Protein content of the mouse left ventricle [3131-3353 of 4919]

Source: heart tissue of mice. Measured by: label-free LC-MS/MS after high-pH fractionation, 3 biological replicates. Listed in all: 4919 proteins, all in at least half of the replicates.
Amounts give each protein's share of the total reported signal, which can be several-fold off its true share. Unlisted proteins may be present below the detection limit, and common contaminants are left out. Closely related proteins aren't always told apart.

F11r (Junctional adhesion molecule A) [O88792]: 7 ppm; Chmp1b2 (Charged multivesicular body protein 1B2) [Q9CQD4]: 7 ppm; Plod3 (Multifunctional procollagen lysine hydroxylase and glycosyltransferase LH3) [Q9R0E1]: 7 ppm; Slc25a24 (Mitochondrial adenyl nucleotide antiporter SLC25A24) [Q8BMD8]: 7 ppm; Thap4 (Peroxynitrite isomerase THAP4) [Q6P3Z3]: 6.9 ppm; Fkbp9 (Peptidyl-prolyl cis-trans isomerase FKBP9) [Q9Z247]: 6.9 ppm; Ddx23 (DEAD (Asp-Glu-Ala-Asp) box polypeptide 23) [ENSMUSP00000003450]: 6.9 ppm; Fnbp1 (Formin-binding protein 1) [Q80TY0]: 6.9 ppm; Armc10 (Armadillo repeat-containing protein 10) [Q9D0L7]: 6.9 ppm; Osbpl8 (Oxysterol-binding protein-related protein 8) [B9EJ86]: 6.9 ppm; Crlf3 (Cytokine receptor-like factor 3) [Q9Z2L7]: 6.9 ppm; Dock6 (Dedicator of cytokinesis protein 6) [Q8VDR9]: 6.9 ppm; Xrn2 (5'-3' exoribonuclease 2) [Q9DBR1]: 6.9 ppm; Eif4ebp1 (Eukaryotic translation initiation factor 4E-binding protein 1) [Q60876]: 6.9 ppm; Sfxn3 (Sideroflexin-3) [Q91V61]: 6.9 ppm.
Mul1 (Mitochondrial ubiquitin ligase activator of NFKB 1) [Q8VCM5]: 6.9 ppm; Pygl (Glycogen phosphorylase, liver form) [Q9ET01]: 6.9 ppm; F5 (Coagulation factor V) [O88783]: 6.9 ppm; Mrm3 (rRNA methyltransferase 3, mitochondrial) [Q5ND52]: 6.9 ppm; Naa25 (N-alpha-acetyltransferase 25, NatB auxiliary subunit) [Q8BWZ3]: 6.9 ppm; Ntn1 (Netrin-1) [O09118]: 6.9 ppm; Atp6v0a1 (V-type proton ATPase 116 kDa subunit a 1) [Q9Z1G4]: 6.9 ppm; Fnta (Protein farnesyltransferase/geranylgeranyltransferase type-1 subunit alpha) [Q61239]: 6.9 ppm; Pdcl3 (Phosducin-like protein 3) [Q8BVF2]: 6.9 ppm; Actr3b (Actin-related protein 3B) [Q641P0]: 6.8 ppm; Ppp2cb (Serine/threonine-protein phosphatase 2A catalytic subunit beta isoform) [P62715]: 6.8 ppm; Gna11 (Guanine nucleotide-binding protein subunit alpha-11) [P21278]: 6.8 ppm; Stt3b (STT3, subunit of the oligosaccharyltransferase complex, homolog B (S. cerevisiae)) [ENSMUSP00000035010]: 6.8 ppm; Ufsp2 (Ufm1-specific protease 2) [Q99K23]: 6.8 ppm; Eif4g3 (eukaryotic translation initiation factor 4 gamma, 3) [ENSMUSP00000081233]: 6.8 ppm.
Rabgap1 (Rab GTPase-activating protein 1) [A2AWA9]: 6.8 ppm; Ccdc6 (Coiled-coil domain-containing protein 6) [D3YZP9]: 6.8 ppm; Gdpd1 (Lysophospholipase D GDPD1) [Q9CRY7]: 6.8 ppm; Rap1gap2 (Rap1 GTPase-activating protein 2) [Q5SVL6]: 6.8 ppm; Aifm2 (Ferroptosis suppressor protein 1) [Q8BUE4]: 6.8 ppm; Septin5 (Septin-5) [Q9Z2Q6]: 6.8 ppm; S100a8 (Protein S100-A8) [P27005]: 6.8 ppm; U2surp (U2 snRNP-associated SURP motif-containing protein) [Q6NV83]: 6.8 ppm; Abcc4 (ATP-binding cassette sub-family C member 4) [E9Q236]: 6.8 ppm; Mtrf1l (Peptide chain release factor 1-like, mitochondrial) [Q8BJU9]: 6.8 ppm; Fhl4 (four and a half LIM domains 4) [ENSMUSP00000050054]: 6.7 ppm, found in 2 of 3; Rnmt (mRNA cap guanine-N(7) methyltransferase) [Q9D0L8]: 6.7 ppm; Ddo (D-aspartate oxidase) [Q922Z0]: 6.7 ppm; Arglu1 (Arginine and glutamate-rich protein 1) [Q3UL36]: 6.7 ppm; Ythdf1 (YTH domain-containing family protein 1) [P59326]: 6.7 ppm.
Pym1 (Partner of Y14 and mago) [Q8CHP5]: 6.7 ppm; Nudcd2 (NudC domain-containing protein 2) [Q9CQ48]: 6.7 ppm; Polr2a (DNA-directed RNA polymerase II subunit RPB1) [P08775]: 6.7 ppm; Hdac5 (histone deacetylase 5) [ENSMUSP00000102770]: 6.7 ppm; Smchd1 (Structural maintenance of chromosomes flexible hinge domain-containing protein 1) [Q6P5D8]: 6.7 ppm; Rabep2 (Rab GTPase-binding effector protein 2) [Q91WG2]: 6.7 ppm; Nelfb (Negative elongation factor B) [Q8C4Y3]: 6.7 ppm; Rnaset2b (ribonuclease T2B) [ENSMUSP00000137303]: 6.7 ppm; Afap1l1 (Actin filament-associated protein 1-like 1) [Q8BZI0]: 6.7 ppm; Arid1a (AT rich interactive domain 1A (SWI-like)) [ENSMUSP00000122354]: 6.7 ppm; Pdcd6 (Programmed cell death protein 6) [P12815]: 6.7 ppm; Pklr (pyruvate kinase liver and red blood cell) [ENSMUSP00000035417]: 6.7 ppm; Styxl2 (Serine/threonine/tyrosine-interacting-like protein 2) [Q148W8]: 6.7 ppm; Hexb (Beta-hexosaminidase subunit beta) [P20060]: 6.6 ppm; Plekhm2 (pleckstrin homology domain containing, family M (with RUN domain) member 2) [ENSMUSP00000081221]: 6.6 ppm.
Nubp2 (Cytosolic Fe-S cluster assembly factor NUBP2) [Q9R061]: 6.6 ppm; Nup98 (nucleoporin 98) [ENSMUSP00000068530]: 6.6 ppm; Fmo5 (Flavin-containing monooxygenase 5) [P97872]: 6.6 ppm; Gtf2f2 (General transcription factor IIF subunit 2) [Q8R0A0]: 6.6 ppm; Apod (Apolipoprotein D) [P51910]: 6.6 ppm; Fam120c (Constitutive coactivator of PPAR-gamma-like protein 2) [Q8C3F2]: 6.6 ppm; Hdac6 (Protein deacetylase HDAC6) [Q9Z2V5]: 6.6 ppm; Tsc22d2 (TSC22 domain family protein 2) [E9Q7M2]: 6.6 ppm; Nr3c1 (Glucocorticoid receptor) [P06537]: 6.6 ppm; Mief1 (Mitochondrial dynamics protein MID51) [Q8BGV8]: 6.6 ppm; Cxadr (Coxsackievirus and adenovirus receptor homolog) [P97792]: 6.6 ppm; Adprs (ADP-ribosylhydrolase ARH3) [Q8CG72]: 6.6 ppm; Map7 (microtubule-associated protein 7) [ENSMUSP00000111963]: 6.6 ppm; Dbn1 (Drebrin) [Q9QXS6]: 6.6 ppm; Snrpa1 (U2 small nuclear ribonucleoprotein A') [P57784]: 6.6 ppm.
Tax1bp3 (Tax1-binding protein 3) [Q9DBG9]: 6.6 ppm; Mgst1 (Microsomal glutathione S-transferase 1) [Q91VS7]: 6.6 ppm; Dock1 (Dedicator of cytokinesis protein 1) [Q8BUR4]: 6.5 ppm; Srgap2 (SLIT-ROBO Rho GTPase-activating protein 2) [Q91Z67]: 6.5 ppm; Adissp (Adipose-secreted signaling protein) [Q9D1K7]: 6.5 ppm; Icam1 (Intercellular adhesion molecule 1) [P13597]: 6.5 ppm; Retreg1 (Reticulophagy regulator 1) [Q8VE91]: 6.5 ppm; Vps35l (VPS35 endosomal protein-sorting factor-like) [Q8BWQ6]: 6.5 ppm; Fyb1 (FYN-binding protein 1) [O35601]: 6.5 ppm; Klhl40 (kelch-like 40) [ENSMUSP00000095873]: 6.5 ppm; Ctsc (Dipeptidyl peptidase 1) [P97821]: 6.5 ppm; Cyth1 (Cytohesin-1) [Q9QX11]: 6.5 ppm; Ptrhd1 (Putative peptidyl-tRNA hydrolase PTRHD1) [D3Z4S3]: 6.5 ppm; Cnpy3 (Protein canopy homolog 3) [Q9DAU1]: 6.5 ppm; Mpp7 (membrane protein, palmitoylated 7 (MAGUK p55 subfamily member 7)) [ENSMUSP00000111535]: 6.5 ppm.
Skic2 (Superkiller complex protein 2) [Q6NZR5]: 6.5 ppm; Vwa1 (von Willebrand factor A domain-containing protein 1) [Q8R2Z5]: 6.5 ppm; Tns3 (Tensin-3) [Q5SSZ5]: 6.5 ppm; Mmgt1 (ER membrane protein complex subunit 5) [Q8K273]: 6.4 ppm; Prkab1 (5'-AMP-activated protein kinase subunit beta-1) [Q9R078]: 6.4 ppm; Twsg1 (Twisted gastrulation protein homolog 1) [Q9EP52]: 6.4 ppm; Znfx1 (NFX1-type zinc finger-containing protein 1) [Q8R151]: 6.4 ppm; Wdr13 (WD repeat-containing protein 13) [Q91V09]: 6.4 ppm; Magi3 (membrane associated guanylate kinase, WW and PDZ domain containing 3) [ENSMUSP00000112934]: 6.4 ppm; Pex14 (Peroxisomal membrane protein PEX14) [Q9R0A0]: 6.4 ppm; Irf3 (Interferon regulatory factor 3) [P70671]: 6.4 ppm; Ca4 (Carbonic anhydrase 4) [Q64444]: 6.4 ppm; Man2c1 (Alpha-mannosidase 2C1) [Q91W89]: 6.4 ppm; Agap3 (ArfGAP with GTPase domain, ankyrin repeat and PH domain 3) [ENSMUSP00000024123]: 6.4 ppm; Stim1 (Stromal interaction molecule 1) [P70302]: 6.4 ppm.
Coa5 (Cytochrome c oxidase assembly factor 5) [Q99M07]: 6.4 ppm; Mad1l1 (Mitotic spindle assembly checkpoint protein MAD1) [Q9WTX8]: 6.4 ppm; Snrnp40 (U5 small nuclear ribonucleoprotein 40 kDa protein) [Q6PE01]: 6.4 ppm; Serpina3m (Serine protease inhibitor A3M) [Q03734]: 6.3 ppm; Gmppa (Mannose-1-phosphate guanylyltransferase regulatory subunit alpha) [Q922H4]: 6.3 ppm; Pald1 (phosphatase domain containing, paladin 1) [ENSMUSP00000020289]: 6.3 ppm; Nedd4l (neural precursor cell expressed, developmentally down-regulated gene 4-like) [ENSMUSP00000132838]: 6.3 ppm; Itga9 (Integrin alpha-9) [B8JK39]: 6.3 ppm; Manba (mannosidase, beta A, lysosomal) [ENSMUSP00000029814]: 6.3 ppm; Exoc3 (Exocyst complex component 3) [Q6KAR6]: 6.3 ppm; Snx4 (Sorting nexin-4) [Q91YJ2]: 6.3 ppm; Mob1a/Mob1b (MOB kinase activator 1A) [Q921Y0]: 6.3 ppm; Dcxr (L-xylulose reductase) [Q91X52]: 6.3 ppm; Rasa3 (Ras GTPase-activating protein 3) [Q60790]: 6.3 ppm; Phykpl (5-phosphohydroxy-L-lysine phospho-lyase) [Q8R1K4]: 6.3 ppm.
Borcs5 (BLOC-1-related complex subunit 5) [Q9D920]: 6.3 ppm; Ppp1r3d (protein phosphatase 1, regulatory subunit 3D) [ENSMUSP00000061402]: 6.3 ppm; Rprd1b (Regulation of nuclear pre-mRNA domain-containing protein 1B) [Q9CSU0]: 6.3 ppm; Gak (cyclin G associated kinase) [ENSMUSP00000036705]: 6.3 ppm; Ifi47 (interferon gamma inducible protein 47) [ENSMUSP00000104825]: 6.3 ppm; P3h1 (leprecan 1) [ENSMUSP00000099723]: 6.3 ppm; Mtrfr (Mitochondrial translation release factor in rescue) [Q80VP5]: 6.3 ppm; Mapk15 (Mitogen-activated protein kinase 15) [Q80Y86]: 6.3 ppm; Stx5 (Syntaxin-5) [Q8K1E0]: 6.2 ppm; Flii (Protein flightless-1 homolog) [Q9JJ28]: 6.2 ppm; Tbce (Tubulin-specific chaperone E) [Q8CIV8]: 6.2 ppm; Epdr1 (Mammalian ependymin-related protein 1) [Q99M71]: 6.2 ppm; Eif2b1 (Translation initiation factor eIF2B subunit alpha) [Q99LC8]: 6.2 ppm; RO60 (RNA-binding protein Ro60) [O08848]: 6.2 ppm; Plxna4 (Plexin-A4) [Q80UG2]: 6.2 ppm.
Smpd4 (Sphingomyelin phosphodiesterase 4) [Q6ZPR5]: 6.2 ppm, found in 2 of 3; Ptp4a2 (Protein tyrosine phosphatase type IVA 2) [O70274]: 6.2 ppm; Trappc5 (Trafficking protein particle complex subunit 5) [Q9CQA1]: 6.2 ppm; Abhd5 (1-acylglycerol-3-phosphate O-acyltransferase ABHD5) [Q9DBL9]: 6.2 ppm; Vps33a (Vacuolar protein sorting-associated protein 33A) [Q9D2N9]: 6.2 ppm; Pum1 (Pumilio homolog 1) [Q80U78]: 6.2 ppm, found in 2 of 3; Ccdc43 (Coiled-coil domain-containing protein 43) [Q9CR29]: 6.2 ppm; Galnt2 (Polypeptide N-acetylgalactosaminyltransferase 2) [Q6PB93]: 6.2 ppm; Rbfox1 (RNA binding protein fox-1 homolog 1) [Q9JJ43]: 6.2 ppm; Osbpl11 (oxysterol binding protein-like 11) [ENSMUSP00000039632]: 6.2 ppm; Zc3hav1 (Zinc finger CCCH-type antiviral protein 1) [Q3UPF5]: 6.2 ppm; Gbp3 (Guanylate-binding protein 3) [Q61107]: 6.2 ppm; Eif2b5 (Translation initiation factor eIF2B subunit epsilon) [Q8CHW4]: 6.2 ppm; Parp12 (Protein mono-ADP-ribosyltransferase PARP12) [Q8BZ20]: 6.2 ppm; Gnl1 (Guanine nucleotide-binding protein-like 1) [P36916]: 6.2 ppm.
Trim32 (E3 ubiquitin-protein ligase TRIM32) [Q8CH72]: 6.2 ppm; Mtr (Methionine synthase) [A6H5Y3]: 6.2 ppm; Cryzl2 (Quinone oxidoreductase-like protein 2) [Q3UNZ8]: 6.1 ppm; Ctsl (Procathepsin L) [P06797]: 6.1 ppm; Habp4 (hyaluronic acid binding protein 4) [ENSMUSP00000021929]: 6.1 ppm; Inmt (Indolethylamine N-methyltransferase) [P40936]: 6.1 ppm; Ankrd17 (Ankyrin repeat domain-containing protein 17) [Q99NH0]: 6.1 ppm; Golga1 (Golgin subfamily A member 1) [Q9CW79]: 6.1 ppm; Lyrm1 (LYR motif-containing protein 1) [Q9CQB7]: 6.1 ppm; Rabgap1l (Rab GTPase-activating protein 1-like) [A6H6A9]: 6.1 ppm; Lyn (Tyrosine-protein kinase Lyn) [P25911]: 6.1 ppm; Mcu (Calcium uniporter protein, mitochondrial) [Q3UMR5]: 6.1 ppm; Antxr2 (Anthrax toxin receptor 2) [Q6DFX2]: 6.1 ppm; Enpp4 (Bis(5'-adenosyl)-triphosphatase enpp4) [Q8BTJ4]: 6.1 ppm; Vamp2 (Vesicle-associated membrane protein 2) [P63044]: 6.1 ppm.
Cd38 (ADP-ribosyl cyclase/cyclic ADP-ribose hydrolase 1) [P56528]: 6.1 ppm; Fam114a1 (Protein Noxp20) [Q9D281]: 6.1 ppm; Epm2aip1 (EPM2A-interacting protein 1) [Q8VEH5]: 6.1 ppm; Prkd2 (Serine/threonine-protein kinase D2) [Q8BZ03]: 6 ppm, found in 2 of 3; Skic3 (Superkiller complex protein 3) [F8VPK0]: 6 ppm; Ikbkg (NF-kappa-B essential modulator) [O88522]: 6 ppm; Ifit3 (Interferon-induced protein with tetratricopeptide repeats 3) [Q64345]: 6 ppm; Tanc1 (Protein TANC1) [Q0VGY8]: 6 ppm; Commd6 (COMM domain-containing protein 6) [Q3V4B5]: 6 ppm; Aldob (Fructose-bisphosphate aldolase B) [Q91Y97]: 6 ppm; Nucks1 (Nuclear ubiquitous casein and cyclin-dependent kinase substrate 1) [Q80XU3]: 6 ppm; Mrc2 (C-type mannose receptor 2) [Q64449]: 6 ppm; Acox3 (Peroxisomal acyl-coenzyme A oxidase 3) [Q9EPL9]: 6 ppm; Gosr2 (Golgi SNAP receptor complex member 2) [O35166]: 6 ppm; Plbd2 (Putative phospholipase B-like 2) [Q3TCN2]: 6 ppm.
Gp1ba (Platelet glycoprotein Ib alpha chain) [O35930]: 6 ppm; Plcg2 (1-phosphatidylinositol 4,5-bisphosphate phosphodiesterase gamma-2) [Q8CIH5]: 6 ppm; Atl1 (Atlastin-1) [Q8BH66]: 6 ppm; Smap (Small acidic protein) [Q9R0P4]: 6 ppm; Kpna1 (Importin subunit alpha-5) [Q60960]: 5.9 ppm; Wdr44 (WD repeat-containing protein 44) [Q6NVE8]: 5.9 ppm; Kpna6 (Importin subunit alpha-7) [O35345]: 5.9 ppm; Myo5a (Unconventional myosin-Va) [Q99104]: 5.9 ppm; Exog (endo/exonuclease (5-3), endonuclease G-like) [ENSMUSP00000129273]: 5.9 ppm; Ppp1r14b (Protein phosphatase 1 regulatory subunit 14B) [Q62084]: 5.9 ppm; Cutc (Copper homeostasis protein cutC homolog) [Q9D8X1]: 5.9 ppm; Cd59a (CD59A glycoprotein) [O55186]: 5.9 ppm; Bax (Apoptosis regulator BAX) [Q07813]: 5.9 ppm; Agt (angiotensinogen (serpin peptidase inhibitor, clade A, member 8)) [ENSMUSP00000066488]: 5.9 ppm; Crot (Peroxisomal carnitine O-octanoyltransferase) [Q9DC50]: 5.9 ppm.
Arf5 (ADP-ribosylation factor 5) [P84084]: 5.9 ppm; C1qb (Complement C1q subcomponent subunit B) [P14106]: 5.9 ppm; Dnajb1 (DnaJ homolog subfamily B member 1) [Q9QYJ3]: 5.9 ppm; Kcnj11 (potassium inwardly rectifying channel, subfamily J, member 11) [ENSMUSP00000136002]: 5.9 ppm; Mup3 (major urinary protein 3) [ENSMUSP00000081579]: 5.9 ppm; Sdhaf3 (Succinate dehydrogenase assembly factor 3, mitochondrial) [Q8BQU3]: 5.9 ppm; Exoc2 (Exocyst complex component 2) [Q9D4H1]: 5.9 ppm; Tbc1d5 (TBC1 domain family member 5) [Q80XQ2]: 5.9 ppm; Faf2 (FAS-associated factor 2) [Q3TDN2]: 5.9 ppm; Pcdh1 (protocadherin 1) [ENSMUSP00000055199]: 5.8 ppm; Ppp6r2 (protein phosphatase 6, regulatory subunit 2) [ENSMUSP00000086167]: 5.8 ppm; Cert1 (Ceramide transfer protein) [Q9EQG9]: 5.8 ppm; Dctpp1 (dCTP pyrophosphatase 1) [Q9QY93]: 5.8 ppm; Dnajb12 (DnaJ homolog subfamily B member 12) [Q9QYI4]: 5.8 ppm; Cmc4 (Cx9C motif-containing protein 4) [Q61908]: 5.8 ppm.
"SEPT10" (septin 10) [ENSMUSP00000129023]: 5.8 ppm; Acot8 (Acyl-coenzyme A thioesterase 8) [P58137]: 5.8 ppm; Yif1b (Protein YIF1B) [Q9CX30]: 5.8 ppm; Sgpl1 (Sphingosine-1-phosphate lyase 1) [Q8R0X7]: 5.8 ppm; Erbin (Erbin) [Q80TH2]: 5.8 ppm; Tbc1d22b (TBC1 domain family, member 22B) [ENSMUSP00000046877]: 5.8 ppm; Ppfia1 (protein tyrosine phosphatase, receptor type, f polypeptide (PTPRF), interacting protein (liprin), alpha 1) [ENSMUSP00000126233]: 5.8 ppm; Map4k5 (Mitogen-activated protein kinase kinase kinase kinase 5) [Q8BPM2]: 5.8 ppm; Pex16 (Peroxisomal membrane protein PEX16) [Q91XC9]: 5.8 ppm; Ppp3cb (Serine/threonine-protein phosphatase 2B catalytic subunit beta isoform) [P48453]: 5.8 ppm; Cdk5rap3 (CDK5 regulatory subunit-associated protein 3) [Q99LM2]: 5.8 ppm; Tbcc (tubulin-specific chaperone C) [ENSMUSP00000048696]: 5.7 ppm; Tacc3 (transforming, acidic coiled-coil containing protein 3) [ENSMUSP00000110069]: 5.7 ppm, found in 2 of 3.